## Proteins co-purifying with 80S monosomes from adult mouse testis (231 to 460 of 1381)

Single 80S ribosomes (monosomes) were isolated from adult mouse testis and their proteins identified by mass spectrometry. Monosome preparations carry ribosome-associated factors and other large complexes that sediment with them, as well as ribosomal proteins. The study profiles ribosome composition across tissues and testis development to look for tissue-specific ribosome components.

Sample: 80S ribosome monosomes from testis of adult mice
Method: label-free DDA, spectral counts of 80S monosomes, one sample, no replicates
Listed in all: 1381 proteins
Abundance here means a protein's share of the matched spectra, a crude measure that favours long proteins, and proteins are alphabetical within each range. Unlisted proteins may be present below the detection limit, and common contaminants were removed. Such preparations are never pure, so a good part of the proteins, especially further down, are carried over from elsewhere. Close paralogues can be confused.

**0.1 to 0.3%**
Akap4 A-kinase anchor protein 4
Dpep3 Dipeptidase 3
Lsg1 Large subunit GTPase 1 homolog
Mybbp1a Myb-binding protein 1A
Pdcd6ip Programmed cell death 6-interacting protein
Prkar1a cAMP-dependent protein kinase type I-alpha regulatory subunit

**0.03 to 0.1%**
Acin1 Apoptotic chromatin condensation inducer in the nucleus
Aco2 Aconitate hydratase, mitochondrial
Acot7 Cytosolic acyl coenzyme A thioester hydrolase
Acta2 Actin, aortic smooth muscle
Ak1 Adenylate kinase isoenzyme 1
Akr1a1 Aldo-keto reductase family 1 member A1
Alad Delta-aminolevulinic acid dehydratase
Aldh2 Aldehyde dehydrogenase, mitochondrial
Aldh9a1 4-trimethylaminobutyraldehyde dehydrogenase
Anxa11 Annexin A11
Anxa4 Annexin A4
Anxa7 Annexin A7
Apoa1 Apolipoprotein A-I
Arcn1 Coatomer subunit delta
Armt1 Damage-control phosphatase ARMT1
Asrgl1 Isoaspartyl peptidase/L-asparaginase
Ass1 Argininosuccinate synthase
Atic Bifunctional purine biosynthesis protein ATIC
Atp5f1c ATP synthase F(1) complex subunit gamma, mitochondrial
Atp5po ATP synthase peripheral stalk subunit OSCP, mitochondrial
Atp6v1a V-type proton ATPase catalytic subunit A
Atxn2l Ataxin-2-like protein
Bag2 BAG family molecular chaperone regulator 2
Bcap29 B-cell receptor-associated protein 29
Calm1 Calmodulin-1
Caprin1 Caprin-1
Cavin1 Caveolae-associated protein 1
Cdk5rap3 CDK5 regulatory subunit-associated protein 3
Cep72 Centrosomal protein of 72 kDa
Cfap36 Cilia- and flagella-associated protein 36
Cfl1 Cofilin-1
Chmp4b Charged multivesicular body protein 4b
Clint1 Clathrin interactor 1
Copa Coatomer subunit alpha
Copb2 Coatomer subunit beta'
Cpt2 Carnitine O-palmitoyltransferase 2, mitochondrial
Cs Citrate synthase, mitochondrial
Cse1l Exportin-2
Cul3 Cullin-3
Cyb5r3 NADH-cytochrome b5 reductase 3
Dctn1 Dynactin subunit 1
Dctn2 Dynactin subunit 2
Ddt D-dopachrome decarboxylase
Dld Dihydrolipoyl dehydrogenase, mitochondrial
Dnah8 Dynein axonemal heavy chain 8
Dnaja4 DnaJ homolog subfamily A member 4
Dpysl2 Dihydropyrimidinase-related protein 2
Eef1d Elongation factor 1-delta
Eftud2 116 kDa U5 small nuclear ribonucleoprotein component
Eif2s1 Eukaryotic translation initiation factor 2 subunit 1
Eif2s3x Eukaryotic translation initiation factor 2 subunit 3, X-linked
Eif3h Eukaryotic translation initiation factor 3 subunit H
Eif4a2 Eukaryotic initiation factor 4A-II
Eif4a3 Eukaryotic initiation factor 4A-III
Eif4g2 Eukaryotic translation initiation factor 4 gamma 2
Eif4g3 Eukaryotic translation initiation factor 4 gamma 3
Elavl1 ELAV-like protein 1
Erh Enhancer of rudimentary homolog
Fbp1 Fructose-1,6-bisphosphatase 1
Fhl1 Four and a half LIM domains protein 1
Fth1 Ferritin heavy chain
G3bp1 Ras GTPase-activating protein-binding protein 1
Gdi2 Rab GDP dissociation inhibitor beta
Gkap1 G kinase-anchoring protein 1
Glg1 Golgi apparatus protein 1
Glul Glutamine synthetase
Gnl2 Nucleolar GTP-binding protein 2
Gpd1 Glycerol-3-phosphate dehydrogenase [NAD(+)], cytoplasmic
Gpi Glucose-6-phosphate isomerase
Gsta4 Glutathione S-transferase A4
Gstm5 Glutathione S-transferase Mu 5
Habp4 Intracellular hyaluronan-binding protein 4
Hba-a1 Alpha globin 1
Hmgcs2 Hydroxymethylglutaryl-CoA synthase, mitochondrial
Hmox2 Heme oxygenase 2
Hnrnpa2b1 Heterogeneous nuclear ribonucleoproteins A2/B1
Hnrnpc Heterogeneous nuclear ribonucleoproteins C1/C2
Hnrnpl Heterogeneous nuclear ribonucleoprotein L
Hsd17b4 Peroxisomal multifunctional enzyme type 2
Hspa1l Heat shock 70 kDa protein 1-like
Hspa9 Stress-70 protein, mitochondrial
Hspd1 60 kDa heat shock protein, mitochondrial
Idh1 Isocitrate dehydrogenase [NADP] cytoplasmic
Igf2bp1 Insulin-like growth factor 2 mRNA-binding protein 1
Igf2bp3 Insulin-like growth factor 2 mRNA-binding protein 3
Impa1 Inositol monophosphatase 1
Khsrp Far upstream element-binding protein 2
Kpnb1 Importin subunit beta-1
Lancl1 Glutathione S-transferase LANCL1
Ldha L-lactate dehydrogenase A chain
Ldhal6b L-lactate dehydrogenase
Lrp1 Prolow-density lipoprotein receptor-related protein 1
Lrpap1 Alpha-2-macroglobulin receptor-associated protein
Lta4h Leukotriene A-4 hydrolase
Luc7l2 Putative RNA-binding protein Luc7-like 2
Lztfl1 Leucine zipper transcription factor-like protein 1
Mageb4 Melanoma-associated antigen B4
Manf Mesencephalic astrocyte-derived neurotrophic factor
Map4 Microtubule-associated protein 4
Mars1 Methionine--tRNA ligase, cytoplasmic
Matr3 Matrin-3
Mdh2 Malate dehydrogenase, mitochondrial
Mprip Myosin phosphatase Rho-interacting protein
Mrc1 Macrophage mannose receptor 1
Mrto4 mRNA turnover protein 4 homolog
Msn Moesin
Myl6 Myosin light polypeptide 6
Myo7a Unconventional myosin-VIIa
Napa Alpha-soluble NSF attachment protein
Ndufv1 NADH dehydrogenase [ubiquinone] flavoprotein 1, mitochondrial
Nemf Ribosome quality control complex subunit NEMF
Nmd3 60S ribosomal export protein NMD3
Nme1 Nucleoside diphosphate kinase A
Nmt1 Glycylpeptide N-tetradecanoyltransferase 1
Npl N-acetylneuraminate lyase
Nrdc Nardilysin
Nudc Nuclear migration protein nudC
Ogdh 2-oxoglutarate dehydrogenase complex component E1
Oxct2a Succinyl-CoA:3-ketoacid coenzyme A transferase 2A, mitochondrial
Park7 Parkinson disease protein 7 homolog
Pcbp1 Poly(rC)-binding protein 1
Pcm1 Pericentriolar material 1 protein
Pcna Proliferating cell nuclear antigen
Pdcd4 Programmed cell death protein 4
Pdha1 Pyruvate dehydrogenase E1 component subunit alpha, somatic form, mitochondrial
Pdhx Pyruvate dehydrogenase protein X component, mitochondrial
Pebp1 Phosphatidylethanolamine-binding protein 1
Pfkp ATP-dependent 6-phosphofructokinase, platelet type
Pgam2 Phosphoglycerate mutase 2
Pgd 6-phosphogluconate dehydrogenase, decarboxylating
Pgk1 Phosphoglycerate kinase 1
Pgrmc1 Membrane-associated progesterone receptor component 1
Phb2 Prohibitin-2
Por NADPH--cytochrome P450 reductase
Ppib Peptidyl-prolyl cis-trans isomerase B
Ppid Peptidyl-prolyl cis-trans isomerase D
Ppp2r1a Serine/threonine-protein phosphatase 2A 65 kDa regulatory subunit A alpha isoform
Prdx5 Peroxiredoxin-5, mitochondrial
Prdx6 Peroxiredoxin-6
Prxl2a Peroxiredoxin-like 2A
Psat1 Phosphoserine aminotransferase
Psma3 Proteasome subunit alpha type-3
Psma4 Proteasome subunit alpha type-4
Psma6 Proteasome subunit alpha type-6
Psmb2 Proteasome subunit beta type-2
Psmb5 Proteasome subunit beta type-5
Psmc2 26S proteasome regulatory subunit 7
Psmc3 26S proteasome regulatory subunit 6A
Psmc4 26S proteasome regulatory subunit 6B
Psmc5 26S proteasome regulatory subunit 8
Psmc6 26S proteasome regulatory subunit 10B
Psmd11 26S proteasome non-ATPase regulatory subunit 11
Psmd13 26S proteasome non-ATPase regulatory subunit 13
Psmd2 26S proteasome non-ATPase regulatory subunit 2
Psmd3 26S proteasome non-ATPase regulatory subunit 3
Psmd6 26S proteasome non-ATPase regulatory subunit 6
Rab11b Ras-related protein Rab-11B
Rab14 Ras-related protein Rab-14
Rab2a Ras-related protein Rab-2A
Rai14 Ankycorbin
Ran GTP-binding nuclear protein Ran
Rars1 Arginine--tRNA ligase, cytoplasmic
Rbmxl1 RNA binding motif protein, X-linked-like-1
Rdh11 Retinol dehydrogenase 11
Rpl22 Large ribosomal subunit protein eL22
Rpl27a Large ribosomal subunit protein uL15
Rpl31 Large ribosomal subunit protein eL31
Rpl34 Large ribosomal subunit protein eL34
Rpl35 Large ribosomal subunit protein uL29
Rpl35a Large ribosomal subunit protein eL33
Rpl36a Large ribosomal subunit protein eL42
Rpl37a Large ribosomal subunit protein eL43
Rpl39l Large ribosomal subunit protein eL39-like
Rpl9 Large ribosomal subunit protein uL6
Rps15 Small ribosomal subunit protein uS19
Rps17 Small ribosomal subunit protein eS17
Rps26 Small ribosomal subunit protein eS26
Rps27 Small ribosomal subunit protein eS27
Rps29 Small ribosomal subunit protein uS14
Rtcb RNA-splicing ligase RtcB homolog
Sae1 SUMO-activating enzyme subunit 1
Sccpdh Saccharopine dehydrogenase-like oxidoreductase
Scfd1 Sec1 family domain-containing protein 1
Sec22b Vesicle-trafficking protein SEC22b
Serpina1b Alpha-1-antitrypsin 1-2
Sf3a1 Splicing factor 3A subunit 1
Sf3b2 Splicing factor 3B subunit 2
Sf3b3 Splicing factor 3B subunit 3
Shcbp1l Testicular spindle-associated protein SHCBP1L
Shmt1 Serine hydroxymethyltransferase, cytosolic
Slc25a31 ADP/ATP translocase 4
Slc25a5 ADP/ATP translocase 2
Slc2a3 Solute carrier family 2, facilitated glucose transporter member 3
Slmap Sarcolemmal membrane-associated protein
Snd1 Staphylococcal nuclease domain-containing protein 1
Sod1 Superoxide dismutase [Cu-Zn]
Sord Sorbitol dehydrogenase
Spcs2 Signal peptidase complex subunit 2
Sptan1 Spectrin alpha chain, non-erythrocytic 1
Srpk2 SRSF protein kinase 2
St13 Hsc70-interacting protein
Stmn1 Stathmin
Stt3a Dolichyl-diphosphooligosaccharide--protein glycosyltransferase subunit STT3A
Stt3b Dolichyl-diphosphooligosaccharide--protein glycosyltransferase subunit STT3B
Stx12 Syntaxin-12
Sucla2 Succinate--CoA ligase [ADP-forming] subunit beta, mitochondrial
Sugt1 Protein SGT1 homolog
Syncrip Heterogeneous nuclear ribonucleoprotein Q
Tex101 Testis-expressed protein 101
Tomm34 Mitochondrial import receptor subunit TOM34
Tpi1 Triosephosphate isomerase
Tpm3-rs7 Tropomyosin 3, related sequence 7
Trim36 E3 ubiquitin-protein ligase Trim36
Txnrd3 Thioredoxin reductase 3
Uba2 SUMO-activating enzyme subunit 2
Ubap2l Ubiquitin-associated protein 2-like
Ube4a Ubiquitin conjugation factor E4 A
Ubr4 E3 ubiquitin-protein ligase UBR4
Ufl1 E3 UFM1-protein ligase 1
Ugt1a7 UDP-glucuronosyltransferase 1A7
Usp5 Ubiquitin carboxyl-terminal hydrolase 5
Vat1 Synaptic vesicle membrane protein VAT-1 homolog
Wdr35 WD repeat-containing protein 35
Ywhaq 14-3-3 protein theta